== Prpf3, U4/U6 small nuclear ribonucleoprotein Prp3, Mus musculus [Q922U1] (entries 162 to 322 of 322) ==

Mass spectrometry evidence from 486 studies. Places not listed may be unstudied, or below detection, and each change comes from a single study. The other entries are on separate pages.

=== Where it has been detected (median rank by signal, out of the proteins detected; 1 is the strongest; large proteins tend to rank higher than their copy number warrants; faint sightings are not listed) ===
- paw skin; #2600 of 6900 (2 studies, 2100 to 3000)
- lung tumor; #2200 of 5000 (2 studies, 1400 to 3100)
- forepaw; #1900 of 3500 (1 study)
- hippocampal neurons; #2700 of 7300 (2 studies, 2400 to 3000)
- cultured microglia; #2700 of 7000 (1 study)
- γδT17 cells; #2500 of 6100 (1 study)
- macrophages; #2400 of 5500 (2 studies, 2300 to 2500)
- splenic red pulp macrophages; #2600 of 6400 (1 study)
- calvaria; #2200 of 4600 (1 study)
- bEnd.3 cells; #2400 of 5300 (2 studies, 1600 to 3100)
- subcutaneous adipose tissue; #2600 of 6200 (2 studies, 1900 to 3300)
- bone marrow-derived dendritic cells; #1900 of 3200 (1 study)
- pancreatic islets; #2800 of 7200 (4 studies, 2600 to 3700)
- AML12 cells; #2100 of 4100 (3 studies, 1900 to 2600)
- gonadal white adipocytes; #2900 of 7600 (1 study)
- heart; #2400 of 4800 (8 studies, middle half 1900 to 2600)
- muscle satellite cells; #1800 of 2700 (1 study)
- large intestine; #2900 of 7300 (1 study)
- activated splenocytes; #2400 of 5000 (1 study)
- brown adipose tissue; #2800 of 6600 (2 studies, 2400 to 3100)
- kidney medullary cells; #2200 of 4200 (1 study)
- ileum; #2700 of 6100 (1 study)
- cerebral cortex; #2900 of 6600 (7 studies, 1300 to 4000)
- visceral adipose tissue; #2800 of 6300 (2 studies, 2400 to 3200)
- sciatic nerve; #3000 of 7100 (2 studies, 2900 to 3100)
- dorsal root ganglion; #3100 of 7900 (3 studies, 2900 to 3900)
- kidney glomerulus; #3300 of 8800 (1 study)
- late 2-cell embryo; #2600 of 5200 (2 studies, 2300 to 2800)
- olfactory bulb; #2600 of 5200 (2 studies, 2300 to 2900)
- adipose tissue; #2900 of 6500 (1 study)
- proximal colon; #2800 of 5900 (1 study)
- distal colon; #2800 of 6000 (1 study)
- dentate gyrus granule cell layer; #2200 of 3700 (1 study)
- stomach; #3200 of 7700 (3 studies, 2700 to 3400)
- full-grown oocytes; #2200 of 3800 (2 studies, 2000 to 2500)
- osteoclasts; #2100 of 3400 (1 study)
- Paneth cells (Mus musculus with Salmonella enterica); #2500 of 4600 (1 study)
- alveolar type 2 cells; #2300 of 3700 (1 study)
- brain; #3000 of 6700 (16 studies, middle half 2500 to 3800)
- liver; #2800 of 5700 (44 studies, middle half 2200 to 3200)
- kidney; #3000 of 6600 (13 studies, middle half 2500 to 3400)
- back skin; #2200 of 3600 (1 study)
- Paneth cells; #2500 of 4600 (1 study)
- GT1-7 cells; #2300 of 3700 (1 study)
- heart left ventricle; #2700 of 5100 (1 study)
- mesangial cells; #2300 of 3500 (1 study)
- thoracic aorta; #3500 of 7900 (1 study)
- midbrain; #2800 of 5100 (1 study)
- aorta; #2700 of 4600 (2 studies, 2600 to 2800)
- hippocampus; #3300 of 6600 (7 studies, 2100 to 3900)
- kidney tubules; #3200 of 6100 (2 studies, 2400 to 3900)
- small intestine; #3100 of 6000 (2 studies, 1800 to 4500)
- blood myeloid cells; #3200 of 6000 (1 study)
- brain endothelial cells; #2900 of 4900 (4 studies, 1300 to 3100)
- striatum; #3300 of 6500 (3 studies, 2900 to 3500)
- Hoxb8-derived macrophages; #3000 of 5100 (2 studies, 2900 to 3000)
- late 1-cell embryo; #3000 of 5200 (2 studies, 2800 to 3200)
- pericytes; #2900 of 5000 (1 study)
- pancreas; #3600 of 7400 (2 studies, 3500 to 3700)
- cortical cultures; #2700 of 4200 (1 study)
- fetal liver HSPCs; #2600 of 3800 (1 study)
- alveolar macrophages; #2800 of 4000 (1 study)
- left atrium; #3200 of 5500 (1 study)
- astrocytes; #3500 of 6200 (1 study)
- gonadal adipose tissue; #3500 of 6400 (1 study)
- left ventricle; #3100 of 4800 (2 studies, 3000 to 3200)
- right atrium; #3300 of 5500 (1 study)
- iKras PDAC cells; #3200 of 5100 (1 study)
- thalamus; #4300 of 8800 (1 study)
- soleus muscle; #3200 of 5000 (2 studies)
- hippocampal graft (Homo sapiens with Mus musculus); #4000 of 7600 (1 study)
- prefrontal cortex; #3600 of 6200 (3 studies, 3100 to 4000)
- gastric epithelial cells; #3100 of 4400 (1 study)
- right ventricle; #3400 of 5100 (1 study)
- preosteoclasts; #3700 of 5600 (1 study)
- skin fibroblasts; #3600 of 5400 (1 study)
- hypothalamus; #4300 of 6700 (2 studies, 4100 to 4500)

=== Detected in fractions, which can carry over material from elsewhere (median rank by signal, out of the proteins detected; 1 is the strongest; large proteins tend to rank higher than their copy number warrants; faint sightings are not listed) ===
- C2C12 cells, nucleus; #150 of 5800 (1 study)
- liver, pericentric heterochromatin; #180 of 2100 (1 study)
- embryonic stem cells, chromatin; #260 of 3400 (6 studies, 210 to 530)
- MIN6 cells, extracellular vesicles; #150 of 1100 (1 study)
- forebrain excitatory neurons, nucleus; #220 of 2100 (1 study)
- pluripotent stem cells, chromatin; #450 of 5600 (1 study)
- liver, nucleus; #320 of 2800 (1 study)
- embryonic stem cells, nuclear extract; #350 of 3200 (2 studies, 290 to 420)
- brain, pericentric heterochromatin; #340 of 2800 (1 study)
- early differentiated embryonic stem cells, chromatin; #420 of 4200 (1 study)
- epiblast stem cells, chromatin; #440 of 4000 (1 study)
- embryonic stem cells, nucleus; #530 of 4900 (2 studies, 520 to 540)
- cortical cultures, culture medium (Mus musculus with Human alphaherpesvirus 1); #420 of 2600 (1 study)
- leptotene/zygotene spermatocytes, chromatin; #370 of 1700 (1 study)
- brain, nucleus; #510 of 3100 (1 study)
- cortical cultures, culture medium; #490 of 2500 (1 study)
- pachytene/diplotene/diakinesis spermatocytes, chromatin; #460 of 2000 (1 study)
- liver, extracellular matrix; #640 of 2800 (1 study)
- stem cells, chromatin; #810 of 4600 (1 study)
- embryonic stem cells, mitotic chromosomes; #760 of 3100 (1 study)
- hepatic stellate cells, membranes; #850 of 3900 (1 study)
- embryonic stem cells, cytosol; #810 of 3300 (1 study)
- bone marrow, cytoplasm; #1600 of 7300 (1 study)
- MH-S cells, extracellular vesicles; #1200 of 4300 (1 study)
- cerebral cortex, cytosol; #1800 of 8200 (1 study)
- small intestinal epithelial cells, membranes; #1700 of 6400 (1 study)
- mesothelial cells, membranes; #1700 of 6000 (1 study)
- hippocampus, cytosol; #2000 of 7800 (1 study)

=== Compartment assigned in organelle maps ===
- nucleus; RAW264.7 cells
- nucleus, non-chromatin; E14TG2a cells

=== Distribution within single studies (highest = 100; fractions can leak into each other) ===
- blastocyst 100, morula 68, 8-cell embryo 58, 4-cell embryo 44, down to MII oocytes 25
- microglia 100, BV-2 cells 57, cultured microglia 30
- small intestine 100, bone marrow 89, spleen 79, large intestine 61, down to heart 38
- dorsal spinal cord 100, dorsal root ganglion 98, paw skin 96, sciatic nerve 28
- fractions of neural stem cells: nucleus 100, cytosol 45, whole 40

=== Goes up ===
- Emc3 knockout vs floxed control, in brown adipose tissue of mice: quantified only in Emc3 KO (n=3)
- ZNG1 mutant vs wild type, both with Beng50, in cultured mouse cells with mutant ZNG1 vs cultured mouse cells with wild-type ZNG1: 1.5-fold (n=4)
- hypoxia (10% O2) 24 h vs normoxia, in mouse HL-1 cardiomyocyte cells: 5.6-fold (n=3)
- hypoxia (10% O2) 48 h vs normoxia, in mouse HL-1 cardiomyocyte cells: 3.5-fold (n=3)
- high-fat diet, L-NAME and chronic hypoxia vs standard chow diet, in left ventricle of adult mice: 1.9-fold (n=5)
- 4F mini-oocytes (day 21) vs in vivo fully grown oocytes, in oocyte-like cells (mini-oocytes) induced in culture from mouse embryonic stem cells vs fully grown oocytes collected from ovaries of mice: 4.4-fold (n=3)
- 8F mini-oocytes (day 21) vs in vivo fully grown oocytes, in oocyte-like cells (mini-oocytes) induced in culture from mouse embryonic stem cells vs fully grown oocytes collected from ovaries of mice: 3.1-fold (n=3)
- 24 h 2D culture of primary hepatocytes vs whole liver, in primary hepatocytes isolated from liver of adult male C57BL/6NTac mice and 2D-cultured vs liver of adult male C57BL/6NTac mice: 1.7-fold (n=8)
- chronic hypoxia vs standard chow diet (normoxia), in right ventricle of adult mice: quantified only in RV hypoxia (n=4)

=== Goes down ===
- day 4 neutrophils vs day 0 progenitors, control cells, in neutrophils differentiated from mouse Hoxb8 cells for 4 days vs mouse Hoxb8 cell-derived progenitors, before differentiation: 3.2-fold (n=3)
- differentiated enterocyte-like state (Wnt inhibition with IWP-2) vs crypt-like state (Wnt stimulation with CHIR99021), in mini-gut organoids grown from mouse Lgr5+ intestinal stem cells in Matrigel: 1.6-fold (n=3)
- differentiated (Wnt inhibition, IWP-2) vs crypt-like (Wnt stimulation, CHIR99021), in mini-gut organoids grown in Matrigel from mouse Lgr5+ intestinal stem cells: 1.6-fold (n=3)
- ethanol vs untreated, in wild-type cells, in mouse kidney medullary (KM) cells: 2.2-fold (n=3)
- postnatal day 1 vs embryonic day 15.5, wild type, in whole lenses of postnatal day 1 C57BL/6J mice vs whole lenses of embryonic day 15.5 C57BL/6J mice: 1.6-fold (n=3)
- Bothrops jararaca venom (3 h) vs saline, in lung of mice: 4.2-fold (n=6)
- tirapazamine-resistant subline (kept in 5 µM tirapazamine) vs parental line, in mouse MH22a hepatoma cells: 1.4-fold (n=3)
- postnatal day 15 vs day 10, in oocytes isolated from mouse ovaries: 2.2-fold (n=6)

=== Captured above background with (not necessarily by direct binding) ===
- anti-RBM5 rabbit antibody pull-down vs no-antibody control, wild type, in brain tissue of wild-type and R6/2 Huntington's disease model mice, co-immunoprecipitation: quantified only in WT RBM5 rabbit Ab (n=4)
- EdU pulse vs DMSO control, harvested immediately, in streptavidin pull-downs of EdU-labelled DNA-bound proteins from murine polyomavirus-infected C57 mouse embryonic fibroblasts: 8.8-fold (n=5)
- biotin-labelled p300 proximity pull-down vs no-biotin control, in streptavidin pull-downs from mouse embryonic stem cells expressing a p300 proximity-labelling fusion: quantified only in Plus biotin (n=6)
- KLF5 antibody pull-down vs IgG control, in anti-KLF5 and control IgG immunoprecipitations from mouse E14 embryonic stem cells: quantified only in ESC KLF5 (n=3)
- biotin-labelled p300 proximity pull-down vs no-biotin control, in streptavidin pull-downs from mouse gastruloids expressing a p300 proximity-labelling fusion: 2.6-fold (n=3)
- MCM2-TurboID pull-down vs control, in streptavidin pull-downs of biotinylated proteins from S-phase synchronized mouse NIH3T3 cells: quantified only in MCM2 (n=2)
- POLE3-TurboID pull-down vs control, in streptavidin pull-downs of biotinylated proteins from S-phase synchronized mouse NIH3T3 cells: quantified only in POLE3 (n=2)
- POLE4-TurboID pull-down vs control, in streptavidin pull-downs of biotinylated proteins from S-phase synchronized mouse NIH3T3 cells: quantified only in POLE4 (n=2)
- EED pull-down from wild-type vs Eed knockout cells, in anti-EED pull-downs from mouse trophoblast stem cells: 2.1-fold (n=3)
- KLF5 antibody pull-down vs IgG control, in anti-KLF5 and control IgG immunoprecipitations from mouse trophoblast stem cells: quantified only in TSC KLF5 (n=3)

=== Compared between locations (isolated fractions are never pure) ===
- MoVes vs small EVs, in extracellular vesicles from mouse 4T1 breast cancer cells: 2.4-fold lower (n=3)
- brain capillary fraction vs whole brain lysate, in Mus musculus: 2-fold higher (n=4)
- cerebellum vs frontal cortex, in Mus musculus: 1.6-fold higher (n=8)
- distal vs proximal colon epithelium, in Mus musculus: 1.8-fold lower (n=4)
- kidney vs liver, ZT4, in Mus musculus nuclear extract: 2.1-fold lower (n=3)
- liver vs brain, in Mus musculus: 1.7-fold higher (n=2)
- lung vs liver, ZT7, in Mus musculus nuclear extract: 2.4-fold lower (n=3)
- nucleus vs whole cell input, in mouse neural stem cells: 2.6-fold higher (n=4)
- nucleus vs cytosol, in mouse neural stem cells: 2.2-fold higher (n=4)
- podocytes vs endothelial cells, in Mus musculus: 2.2-fold lower (n=5)
- outer nuclear layer vs photoreceptor segments, in control mice, in Mus musculus: 19-fold higher (n=6)
- TIS vs parental cell lysate, in Mus musculus T-cell blasts: 5-fold lower (n=3)
- exosomes vs parental cell lysate, in Mus musculus T-cell blasts: 3.1-fold lower (n=3)
- TIS vs parental cell lysate, in Mus musculus T-cell blasts: 6.5-fold lower (n=3)
- exosomes vs parental cell lysate, in Mus musculus T-cell blasts: 3.7-fold lower (n=3)

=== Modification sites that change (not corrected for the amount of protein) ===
- S133 phosphorylation (Q922U1): HBSS starvation (1 h) vs fed DMEM, in ULK1-re-expressing cells, in ULK1/ULK2 double knockout mouse embryonic fibroblasts: 2.2-fold lower (n=5)
- S133 phosphorylation (Q922U1): etoposide (0.5 µM, 4 h) vs untreated, in mouse embryonic stem cells grown in SILAC medium: 1.7-fold lower (n=2)
- S133 phosphorylation (Q922U1): 4OHT induction of cRAF-ErT2 (2 h) vs non-induced, both with DMSO, in Erk1-knockout, Erk2-null mouse embryonic stem cells expressing analogue-sensitive Erk2 Q103A and inducible cRAF-ErT2: 1.6-fold higher (n=3)
- S164 phosphorylation (Q922U1): etoposide (0.5 µM, 4 h) vs untreated, in mouse embryonic stem cells grown in SILAC medium: 3.6-fold lower (n=2)
- S164 phosphorylation (Q922U1): high KCl (56 mM, 5 min) vs low KCl (5.6 mM, 5 min), in cultured hippocampal neurons from mouse embryos (DIV21): 2.4-fold higher (n=4)
- S174 phosphorylation (Q922U1): ruxolitinib and EPO vs EPO alone, wild-type JAK2, in mouse Ba/F3 pro-B cells expressing JAK2: 2.9-fold lower (n=4)
- T469 phosphorylation (Q922U1): etoposide (0.5 µM, 4 h) vs untreated, in mouse embryonic stem cells grown in SILAC medium: 1.7-fold lower (n=2)